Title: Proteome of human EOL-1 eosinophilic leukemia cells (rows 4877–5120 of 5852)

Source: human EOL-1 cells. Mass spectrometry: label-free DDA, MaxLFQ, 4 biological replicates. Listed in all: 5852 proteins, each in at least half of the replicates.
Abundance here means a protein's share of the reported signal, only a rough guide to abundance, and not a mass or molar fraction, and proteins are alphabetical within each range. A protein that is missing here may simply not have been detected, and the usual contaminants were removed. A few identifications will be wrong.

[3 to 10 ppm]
* A6NP81
* Acetoacetyl-CoA synthetase (AACS) [Q86V21]
* Isobutyryl-CoA dehydrogenase, mitochondrial (ACAD8) [Q9UKU7]
* Lysosomal acid phosphatase (ACP2) [P11117]
* Protein argonaute-1 (AGO1) [Q9UL18]
* 1-acyl-sn-glycerol-3-phosphate acyltransferase alpha (AGPAT1) [Q99943]
* Dol-P-Glc:Glc(2)Man(9)GlcNAc(2)-PP-Dol alpha-1,2-glucosyltransferase (ALG10/ALG10B) [Q5BKT4]
* GDP-Man:Man(3)GlcNAc(2)-PP-Dol alpha-1,2-mannosyltransferase (ALG11) [Q2TAA5]
* Anoctamin-6 (ANO6) [Q4KMQ2]
* Anthrax toxin receptor 2 (ANTXR2) [P58335]
* AP-1 complex subunit gamma-like 2 (AP1G2) [O75843]
* Cotranscriptional regulator ARB2A (ARB2A) [Q8WUF8]
* Rho GTPase-activating protein 26 (ARHGAP26) [Q9UNA1]
* Rho guanine nucleotide exchange factor 40 (ARHGEF40) [Q8TER5]
* AT-rich interactive domain-containing protein 4A (ARID4A) [P29374]
* Protein ARK2N (ARK2N) [Q96B23]
* ADP-ribosylation factor-like protein 2-binding protein (ARL2BP) [Q9Y2Y0]
* ATPase family AAA domain-containing protein 5 (ATAD5) [Q96QE3]
* Autophagy-related protein 9A (ATG9A) [Q7Z3C6]
* Phospholipid-transporting ATPase IH (ATP11A) [P98196]
* Sodium/potassium-transporting ATPase subunit alpha-3 (ATP1A3) [P13637]
* Mitochondrial inner membrane protease ATP23 homolog (ATP23) [Q9Y6H3]
* Calcium-transporting ATPase type 2C member 1 (ATP2C1) [P98194]
* ATP synthase mitochondrial F1 complex assembly factor 1 (ATPAF1) [Q5TC12]
* Attractin (ATRN) [O75882]
* Bcl-2 homologous antagonist/killer (BAK1) [Q16611]
* B-cell CLL/lymphoma 7 protein family member B (BCL7B) [Q9BQE9]
* Dehydrogenase/reductase SDR family member 6 (BDH2) [Q9BUT1]
* Bridging integrator 3 (BIN3) [Q9NQY0]
* Serine/threonine-protein kinase B-raf (BRAF) [P15056]
* Bromodomain-containing protein 9 (BRD9) [Q9H8M2]
* UPF0489 protein C5orf22 (C5orf22) [Q49AR2]
* UPF0669 protein C6orf120 (C6orf120) [Q7Z4R8]
* Calcium-binding and coiled-coil domain-containing protein 1 (CALCOCO1) [Q9P1Z2]
* Calcium/calmodulin-dependent protein kinase type 1 (CAMK1) [Q14012]
* Calcium/calmodulin-dependent protein kinase kinase 2 (CAMKK2) [Q96RR4]
* Calpastatin (CAST) [P20810]
* Protein CBFA2T3 (CBFA2T3) [O75081]
* E3 ubiquitin-protein ligase CBL-B (CBLB) [Q13191]
* Cystathionine beta-synthase (CBS) [P35520]
* G2/mitotic-specific cyclin-B2 (CCNB2) [O95067]
* G1/S-specific cyclin-D3 (CCND3) [P30281]
* Cyclin-D1-binding protein 1 (CCNDBP1) [O95273]
* Cyclin-Y (CCNY) [Q8ND76]
* Membrane cofactor protein (CD46) [P15529]
* Cdc42 effector protein 3 (CDC42EP3) [Q9UKI2]
* Cell division cycle-associated 7-like protein (CDCA7L) [Q96GN5]
* CDP-diacylglycerol--inositol 3-phosphatidyltransferase (CDIPT) [O14735]
* CCAAT/enhancer-binding protein delta (CEBPD) [P49716]
* CCAAT/enhancer-binding protein gamma (CEBPG) [P53567]
* Centromere protein H (CENPH) [Q9H3R5]
* Centromere protein M (CENPM) [Q9NSP4]
* Centrosomal protein of 135 kDa (CEP135) [Q66GS9]
* Centrosomal protein of 44 kDa (CEP44) [Q9C0F1]
* Glutathione-specific gamma-glutamylcyclotransferase 2 (CHAC2) [Q8WUX2]
* Charged multivesicular body protein 2b (CHMP2B) [Q9UQN3]
* Protein capicua homolog (CIC) [Q96RK0]
* CLK4-associating serine/arginine rich protein (CLASRP) [Q8N2M8]
* Ceroid-lipofuscinosis neuronal protein 6 (CLN6) [Q9NWW5]
* Claspin (CLSPN) [Q9HAW4]
* COX assembly mitochondrial protein 2 homolog (CMC2) [Q9NRP2]
* Conserved oligomeric Golgi complex subunit 8 (COG8) [Q96MW5]
* Atypical kinase COQ8B, mitochondrial (COQ8B) [Q96D53]
* Protein cereblon (CRBN) [Q96SW2]
* Cystatin-C (CST3) [P01034]
* Ubiquitin carboxyl-terminal hydrolase CYLD (CYLD) [Q9NQC7]
* Cytochrome P450 2S1 (CYP2S1) [Q96SQ9]
* Deoxyguanosine kinase, mitochondrial (DGUOK) [Q16854]
* Protein diaphanous homolog 3 (DIAPH3) [Q9NSV4]
* Distal membrane-arm assembly complex protein 2 (DMAC2) [Q9NW81]
* Histone-lysine N-methyltransferase, H3 lysine-79 specific (DOT1L) [Q8TEK3]
* Segment polarity protein dishevelled homolog DVL-2 (DVL2) [O14641]
* Elongation factor 1-alpha 2 (EEF1A2) [Q05639]
* Endonuclease G, mitochondrial (ENDOG) [Q14249]
* Beta-enolase (ENO3) [P13929]
* DNA repair endonuclease XPF (ERCC4) [Q92889]
* Exonuclease 3'-5' domain-containing protein 2 (EXD2) [Q9NVH0]
* Protein phosphatase EYA3 (EYA3) [Q99504]
* Uncharacterized protein FAM241A (FAM241A) [Q8N8J7]
* F-box/LRR-repeat protein 20 (FBXL20) [Q96IG2]
* rRNA-processing protein FCF1 homolog (FCF1) [Q9Y324]
* Receptor-type tyrosine-protein kinase FLT3 (FLT3) [P36888]
* Alpha-(1,3)-fucosyltransferase 4 (FUT4) [P22083]
* N-acetylgalactosamine-6-sulfatase (GALNS) [P34059]
* Gem-associated protein 6 (GEMIN6) [Q8WXD5]
* Glycerol-3-phosphate acyltransferase 4 (GPAT4) [Q86UL3]
* Protein GPR107 (GPR107) [Q5VW38]
* Maleylacetoacetate isomerase (GSTZ1) [O43708]
* General transcription factor IIH subunit 3 (GTF2H3) [Q13889]
* Putative GTP-binding protein 6 (GTPBP6) [O43824]
* G2 and S phase-expressed protein 1 (GTSE1) [Q9NYZ3]
* GDH/6PGL endoplasmic bifunctional protein (H6PD) [O95479]
* Polyamine deacetylase HDAC10 (HDAC10) [Q969S8]
* HEAT repeat-containing protein 6 (HEATR6) [Q6AI08]
* Probable E3 ubiquitin-protein ligase HERC1 (HERC1) [Q15751]
* BLOC-2 complex member HPS5 (HPS5) [Q9UPZ3]
* Heat shock-related 70 kDa protein 2 (HSPA2) [P54652]
* Interleukin-3 receptor subunit alpha (IL3RA) [P26951]
* Iron-sulfur cluster assembly 2 homolog, mitochondrial (ISCA2) [Q86U28]
* Ubiquitin-like protein ISG15 (ISG15) [P05161]
* Intersectin-1 (ITSN1) [Q15811]
* Probable JmjC domain-containing histone demethylation protein 2C (JMJD1C) [Q15652]
* Lysine-specific demethylase 4B (KDM4B) [O94953]
* Krueppel-like factor 16 (KLF16) [Q9BXK1]
* Galectin-3 (LGALS3) [P17931]
* Lethal(2) giant larvae protein homolog 1 (LLGL1) [Q15334]
* Protein LLP homolog (LLPH) [Q9BRT6]
* VIP36-like protein (LMAN2L) [Q9H0V9]
* Leucine-rich repeat and calponin homology domain-containing protein 1 (LRCH1) [Q9Y2L9]
* Leucine-rich melanocyte differentiation-associated protein (LRMDA) [Q9H2I8]
* ADP-ribose glycohydrolase MACROD1 (MACROD1) [Q9BQ69]
* Repressor of RNA polymerase III transcription MAF1 homolog (MAF1) [Q9H063]
* Mucosa-associated lymphoid tissue lymphoma translocation protein 1 (MALT1) [Q9UDY8]
* Mitogen-activated protein kinase kinase kinase kinase 5 (MAP4K5) [Q9Y4K4]
* Methyl-CpG-binding domain protein 1 (MBD1) [Q9UIS9]
* Microspherule protein 1 (MCRS1) [Q96EZ8]
* Mediator of RNA polymerase II transcription subunit 10 (MED10) [Q9BTT4]
* Mediator of RNA polymerase II transcription subunit 9 (MED9) [Q9NWA0]
* Mitofusin-1 (MFN1) [Q8IWA4]
* Monoglyceride lipase (MGLL) [Q99685]
* Mitochondrial dynamics protein MIEF1 (MIEF1) [Q9NQG6]
* Multiple inositol polyphosphate phosphatase 1 (MINPP1) [Q9UNW1]
* Protein MIS12 homolog (MIS12) [Q9H081]
* MIT domain-containing protein 1 (MITD1) [Q8WV92]
* Large ribosomal subunit protein bL21m (MRPL21) [Q7Z2W9]
* Large ribosomal subunit protein bL32m (MRPL32) [Q9BYC8]
* Large ribosomal subunit protein bL33m (MRPL33) [O75394]
* Large ribosomal subunit protein bL35m (MRPL35) [Q9NZE8]
* Large ribosomal subunit protein mL51 (MRPL51) [Q4U2R6]
* NADH-ubiquinone oxidoreductase chain 1 (MT-ND1) [P03886]
* Transcription termination factor 3, mitochondrial (MTERF3) [Q96E29]
* Mitochondrial fission regulator 2 (MTFR2) [Q6P444]
* Phosphatidylinositol-3-phosphate phosphatase MTMR1 (MTMR1) [Q13613]
* Myotubularin-related protein 12 (MTMR12) [Q9C0I1]
* Phosphatidylinositol-3,5-bisphosphate 3-phosphatase MTMR3 (MTMR3) [Q13615]
* N-acetylglucosamine-1-phosphodiester alpha-N-acetylglucosaminidase (NAGPA) [Q9UK23]
* Baculoviral IAP repeat-containing protein 1 (NAIP) [Q13075]
* Neuron navigator 3 (NAV3) [Q8IVL0]
* Protein NCBP2AS2 (NCBP2AS2) [Q69YL0]
* Merlin (NF2) [P35240]
* NF-kappa-B inhibitor alpha (NFKBIA) [P25963]
* Nuclear factor related to kappa-B-binding protein (NFRKB) [Q6P4R8]
* Transcriptional repressor NF-X1 (NFX1) [Q12986]
* Nuclear receptor subfamily 2 group C member 2 (NR2C2) [P49116]
* Kinetochore-associated protein NSL1 homolog (NSL1) [Q96IY1]
* tRNA (cytosine(72)-C(5))-methyltransferase NSUN6 (NSUN6) [Q8TEA1]
* NAD-capped RNA hydrolase NUDT12 (NUDT12) [Q9BQG2]
* FMR1-interacting protein NUFIP1 (NUFIP1) [Q9UHK0]
* Metalloendopeptidase OMA1, mitochondrial (OMA1) [Q96E52]
* Calcium release-activated calcium channel protein 1 (ORAI1) [Q96D31]
* ORM1-like protein 2 (ORMDL2) [Q53FV1]
* cGMP-inhibited 3',5'-cyclic phosphodiesterase 3B (PDE3B) [Q13370]
* Retinal rod rhodopsin-sensitive cGMP 3',5'-cyclic phosphodiesterase subunit delta (PDE6D) [O43924]
* Peroxisomal membrane protein PEX16 (PEX16) [Q9Y5Y5]
* Type 1 phosphatidylinositol 4,5-bisphosphate 4-phosphatase (PIP4P1) [Q86T03]
* Membrane-associated tyrosine- and threonine-specific cdc2-inhibitory kinase (PKMYT1) [Q99640]
* Homeobox protein PKNOX1 (PKNOX1) [P55347]
* Lysosomal phospholipase A and acyltransferase (PLA2G15) [Q8NCC3]
* Urokinase-type plasminogen activator (PLAU) [P00749]
* Polyamine-modulated factor 1 (PMF1) [Q6P1K2]
* PMS1 protein homolog 1 (PMS1) [P54277]
* Pogo transposable element with KRAB domain (POGK) [Q9P215]
* Ribonuclease P protein subunit p29 (POP4) [O95707]
* cAMP-dependent protein kinase type I-beta regulatory subunit (PRKAR1B) [P31321]
* Protein kinase C iota type (PRKCI) [P41743]
* PRKR-interacting protein 1 (PRKRIP1) [Q9H875]
* Major prion protein (PRNP) [P04156]
* Proline-rich protein 12 (PRR12) [Q9ULL5]
* Proteasome assembly chaperone 4 (PSMG4) [Q5JS54]
* Phosphatidylglycerophosphatase and protein-tyrosine phosphatase 1 (PTPMT1) [Q8WUK0]
* Paxillin (PXN) [P49023]
* Ras-related protein Rab-24 (RAB24) [Q969Q5]
* Cell cycle checkpoint protein RAD1 (RAD1) [O60671]
* Ras-related protein Rap-1A (RAP1A) [P62834]
* RNA-binding protein 45 (RBM45) [Q8IUH3]
* RNA-binding motif protein, X-linked 2 (RBMX2) [Q9Y388]
* Retinol dehydrogenase 10 (RDH10) [Q8IZV5]
* ATP-dependent DNA helicase Q4 (RECQL4) [O94761]
* RAB11-binding protein RELCH (RELCH) [Q9P260]
* Refilin-B (RFLNB) [Q8N5W9]
* Rapamycin-insensitive companion of mTOR (RICTOR) [Q6R327]
* 2-iminobutanoate/2-iminopropanoate deaminase (RIDA) [P52758]
* E3 ubiquitin-protein ligase RNF13 (RNF13) [O43567]
* E3 ubiquitin-protein ligase RNF169 (RNF169) [Q8NCN4]
* Roundabout homolog 2 (ROBO2) [Q9HCK4]
* Ribonuclease P protein subunit p25-like protein (RPP25L) [Q8N5L8]
* RNA polymerase I-specific transcription initiation factor RRN3 (RRN3) [Q9NYV6]
* NAD(P)H oxidoreductase RTN4IP1, mitochondrial (RTN4IP1) [Q8WWV3]
* Protein RUFY3 (RUFY3) [Q7L099]
* Retinoic acid receptor RXR-alpha (RXRA) [P19793]
* RING1 and YY1-binding protein (RYBP) [Q8N488]
* Protein S100-A12 (S100A12) [P80511]
* Selenide, water dikinase 2 (SEPHS2) [Q99611]
* O-phosphoseryl-tRNA(Sec) selenium transferase (SEPSECS) [Q9HD40]
* Suppressor of IKBKE 1 (SIKE1) [Q9BRV8]
* SIN3-HDAC complex-associated factor (SINHCAF) [Q9NP50]
* Src kinase-associated phosphoprotein 2 (SKAP2) [O75563]
* Mitochondrial carnitine/acylcarnitine carrier protein (SLC25A20) [O43772]
* Long-chain fatty acid transport protein 1 (SLC27A1) [Q6PCB7]
* Long-chain fatty acid transport protein 2 (SLC27A2) [O14975]
* Zinc transporter ZIP3 (SLC39A3) [Q9BRY0]
* Schlafen family member 13 (SLFN13) [Q68D06]
* Nonsense-mediated mRNA decay factor SMG9 (SMG9) [Q9H0W8]
* Sortilin (SORT1) [Q99523]
* Signal peptide peptidase-like 2A (SPPL2A) [Q8TCT8]
* Transcriptional adapter 3 (TADA3) [O75528]
* Transcription initiation factor TFIID subunit 8 (TAF8) [Q7Z7C8]
* Tapasin-related protein (TAPBPL) [Q9BX59]
* Tudor domain-containing protein 3 (TDRD3) [Q9H7E2]
* Tyrosine-protein kinase Tec (TEC) [P42680]
* Dimethyladenosine transferase 1, mitochondrial (TFB1M) [Q8WVM0]
* Transforming growth factor-beta receptor-associated protein 1 (TGFBRAP1) [Q8WUH2]
* TRAF-interacting protein with FHA domain-containing protein A (TIFA) [Q96CG3]
* TRAF-interacting protein with FHA domain-containing protein B (TIFAB) [Q6ZNK6]
* Mitochondrial import inner membrane translocase subunit Tim10 B (TIMM10B) [Q9Y5J6]
* TIMELESS-interacting protein (TIPIN) [Q9BVW5]
* TLE family member 5 (TLE5) [Q08117]
* Transmembrane protein 179B (TMEM179B) [Q7Z7N9]
* Transmembrane and immunoglobulin domain-containing protein 2 (TMIGD2) [Q96BF3]
* Transmembrane and ubiquitin-like domain-containing protein 1 (TMUB1) [Q9BVT8]
* Mitochondrial import receptor subunit TOM6 homolog (TOMM6) [Q96B49]
* Transcriptional-regulating factor 1 (TRERF1) [Q96PN7]
* E3 ubiquitin-protein ligase TRIM38 (TRIM38) [O00635]
* Tetratricopeptide repeat protein 38 (TTC38) [Q5R3I4]
* UDP-N-acetylhexosamine pyrophosphorylase-like protein 1 (UAP1L1) [Q3KQV9]
* Ubiquitin-associated domain-containing protein 1 (UBAC1) [Q9BSL1]
* Ubiquitin-conjugating enzyme E2 H (UBE2H) [P62256]
* Serine/threonine-protein kinase ULK3 (ULK3) [Q6PHR2]
* Ubiquitin carboxyl-terminal hydrolase 1 (USP1) [O94782]
* UDP-glucuronic acid decarboxylase 1 (UXS1) [Q8NBZ7]
* Protein UXT (UXT) [Q9UBK9]
* Vacuolar ATPase assembly protein VMA12 (VMA12) [Q8N511]
* Vacuolar ATPase assembly protein VMA22 (VMA22) [Q96NT0]
* Vacuolar protein sorting-associated protein 37B (VPS37B) [Q9H9H4]
* V-type immunoglobulin domain-containing suppressor of T-cell activation (VSIR) [Q9H7M9]
* WD repeat-containing protein 7 (WDR7) [Q9Y4E6]
* WD repeat domain-containing protein 83 (WDR83) [Q9BRX9]
* E3 ubiquitin-protein ligase XIAP (XIAP) [P98170]
* Protein YIF1A (YIF1A) [O95070]
* Protein YIF1B (YIF1B) [Q5BJH7]
* Probable ribonuclease ZC3H12D (ZC3H12D) [A2A288]
* Palmitoyltransferase ZDHHC5 (ZDHHC5) [Q9C0B5]
* Zinc finger FYVE domain-containing protein 1 (ZFYVE1) [Q9HBF4]
* Zinc finger protein 346 (ZNF346) [Q9UL40]